Mus musculus N4bp1 (NEDD4-binding protein 1) [Q6A037]

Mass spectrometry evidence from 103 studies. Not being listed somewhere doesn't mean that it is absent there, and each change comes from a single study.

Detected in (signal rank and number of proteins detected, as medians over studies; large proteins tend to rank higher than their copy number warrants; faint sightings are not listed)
* bone marrow-derived dendritic cells (Mus musculus with Murine coronavirus); #740 of 2600 (1 study)
* gastrocnemius muscle; #800 of 3000 (2 studies, 660 to 940)
* bone marrow-derived dendritic cells; #740 of 2600 (1 study)
* embryo head; #2800 of 7400 (1 study)
* cortical GFP-negative cells; #2300 of 4700 (1 study)
* lung neutrophils; #2200 of 4200 (1 study)
* pluripotent stem cells; #2800 of 7000 (1 study)
* posterior presomitic mesoderm; #3000 of 7400 (1 study)
* spinal cord macrophages; #3200 of 8400 (1 study)
* somites; #3000 of 7500 (1 study)
* ML-1 cells; #2900 of 7000 (1 study)
* quadriceps muscle; #2300 of 4000 (1 study)
* primary neurons; #3400 of 9200 (1 study)
* MH22a cells; #2900 of 6300 (1 study)
* Hepa 1-6 cells; #3200 of 7800 (1 study)
* bone marrow neutrophils; #2400 of 4200 (1 study)
* embryonic stem cells; #2700 of 5100 (22 studies, middle half 2400 to 3000)
* anterior presomitic mesoderm; #3300 of 7500 (1 study)
* immortalized bone marrow-derived macrophages; #2600 of 4400 (1 study)
* spermatogonia; #3000 of 5900 (2 studies, 2400 to 3700)
* podocytes; #3400 of 7400 (1 study)
* blood progenitor cells; #3700 of 8300 (1 study)
* retinal progenitor cells; #2800 of 4700 (1 study)
* bone marrow inflammatory monocytes; #3500 of 6700 (1 study)
* cortical neurons; #3500 of 6700 (2 studies, 3100 to 3900)
* T cells; #3700 of 7400 (1 study)
* soleus muscle; #3100 of 5000 (2 studies, 3000 to 3100)
* spermatocytes; #3700 of 7000 (1 study)
* midbrain; #3200 of 5100 (1 study)
* cerebral cortex; #4200 of 8600 (1 study)
* NIH-3T3 cells; #3800 of 6800 (3 studies, 3800 to 4300)
* brain; #4200 of 8000 (6 studies, 3300 to 4900)
* embryonic fibroblasts; #3900 of 6900 (5 studies, 2900 to 5100)
* thalamus; #4400 of 8800 (1 study)
* microglia; #4400 of 8500 (2 studies, 4100 to 4700)
* striatum; #3800 of 6500 (3 studies, 3200 to 4000)
* cortical neurons (Mus musculus with West Nile virus); #3300 of 4800 (1 study)
* round spermatids; #4000 of 7000 (1 study)
* head; #3600 of 5800 (1 study)
* gastruloids; #3400 of 5000 (1 study)
* testis; #4800 of 9600 (2 studies, 4200 to 5300)
* MutuDC cells; #3900 of 6400 (1 study)
* activated splenocytes; #3500 of 5000 (1 study)
* hippocampus; #3800 of 5800 (4 studies, 2500 to 5700)
* B16-F10 cells; #4400 of 7400 (1 study)
* CGR8 cells; #4100 of 6000 (1 study)
* Th2 cells; #4600 of 7200 (1 study)
* spinal cord stem cell cultures; #4800 of 7700 (1 study)
* CD8+ T cells; #4500 of 6700 (3 studies, 4200 to 5000)
* bone marrow-derived macrophages; #4600 of 7000 (2 studies, 4200 to 5000)
* liver; #5800 of 11000 (1 study)
* lung fibroblasts; #4900 of 7100 (1 study)
* C2C12 cells; #4900 of 7200 (1 study)
* hippocampal neurons; #5200 of 8000 (1 study)
* kidney; #6000 of 11000 (1 study)
* intestine; #5400 of 8000 (1 study)
* glomeruli; #6000 of 9700 (1 study)
* ovary; #5500 of 7900 (1 study)
* MIN6 cells; #5700 of 8300 (1 study)

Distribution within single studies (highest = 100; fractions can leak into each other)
* fractions of neural stem cells: cytosol 100, whole 83, nucleus 31

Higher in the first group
* activated vs naive, in primary B cells from mouse lymph nodes: 1.6-fold (n=3)
* TLR9 ligand added vs none, in wild-type B cells stimulated with anti-IgM and anti-CD40, in splenic CD23+ B cells from mice, purified and stimulated in vitro: 1.3-fold (n=4)
* anti-CD40 + IL-4 (40 h) vs naive, in B cells purified from lymph nodes of adult C57BL/6 mice: 2.1-fold (n=3)
* LPS (10 ng/ml, 24 h) vs untreated, in bone marrow-derived macrophages differentiated in vitro with M-CSF from C57BL/6J mice: 2.4-fold (n=4)
* PD0325901 only (CHIR99021 withdrawn) for 1 day vs 2iL, in mouse E14Tg2a embryonic stem cells: 1.7-fold (n=3)
* LPS (24 h) vs untreated, in MARCKS knockout cells, in immortalized mouse macrophages with CRISPR MARCKS knockout: 6.2-fold (n=3)
* Ndufs4 knockout vs non-targeting control, in allograft tumors of mouse melanoma cells grown in C57BL/6 mice: 1.7-fold (n=4)

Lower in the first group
* anti-IgM (40 h) vs naive, in B cells purified from lymph nodes of adult C57BL/6 mice: 4.1-fold (n=3)
* anti-IgM + anti-CD40 (40 h) vs naive, in B cells purified from lymph nodes of adult C57BL/6 mice: 2.1-fold (n=3)
* CYLD-deficient vs wild-type, day 4 of reprogramming, in mouse embryonic fibroblasts and early iPSC colonies during reprogramming with Yamanaka factors: 1.7-fold (n=3)
* 72 h of epiblast-like cell induction vs untreated, in mouse embryonic stem cells (E14TG2a) differentiated towards epiblast-like cells: 2-fold (n=4)
* NPLC0393 vs no NPLC0393, both with CCl4, in liver of male C57BL/6 mice: 1.6-fold (n=3)
* 32 °C vs 37 °C, both in 350 mOsm/l medium, in quiescent primary lung fibroblasts from mice, grown to confluence in culture: 1.6-fold (n=2)
* osmotic stress (sucrose 450 mosm/L, 24 h) vs control medium, both mock transfected, in mouse embryonic fibroblast (MEF) cells: 1.9-fold (n=5)
* osmotic stress (sucrose 450 mosm/L, 24 h) vs control medium, both Bpgm knockdown, in mouse embryonic fibroblast (MEF) cells: quantified only in siBPGM control (n=5)
* Pkp2 conditional knockout vs control, in right ventricle of mice: 1.4-fold (n=5)

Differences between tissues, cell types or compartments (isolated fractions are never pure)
* GFP-positive interneurons vs GFP-negative cells, both sham, in Mus musculus: 1.9-fold lower (n=6)
* kidney vs brain, in Mus musculus: 1.5-fold lower (n=2)
* liver vs brain, in Mus musculus: 1.3-fold lower (n=2)
* nucleus vs whole cell input, in mouse neural stem cells: 2.7-fold lower (n=4)
* nucleus vs cytosol, in mouse neural stem cells: 3.2-fold lower (n=4)

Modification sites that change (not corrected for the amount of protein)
* S299 phosphorylation (Q6A037): etoposide (0.5 µM, 4 h) vs untreated, in mouse embryonic stem cells grown in SILAC medium: 2-fold lower (n=2)
* S560 phosphorylation (Q6A037): Fgfr2 lacking exon 18 overexpression vs GFP, in mouse NMuMG mammary epithelial cells stably expressing the indicated construct: quantified only in Fgfr2-dE18 (n=4)
* S560 phosphorylation (Q6A037): Fgfr2 lacking exon 18 vs full-length Fgfr2, in mouse NMuMG mammary epithelial cells stably expressing the indicated construct: quantified only in Fgfr2-dE18 (n=4)
* T241 phosphorylation (Q6A037): high KCl (56 mM, 5 min) vs low KCl (5.6 mM, 5 min), in cultured hippocampal neurons from mouse embryos (DIV21): 1.4-fold lower (n=4)
* T241 phosphorylation (Q6A037): 32 °C vs 37 °C, both in 350 mOsm/l medium, in quiescent primary lung fibroblasts from mice, grown to confluence in culture: 2.1-fold lower (n=2)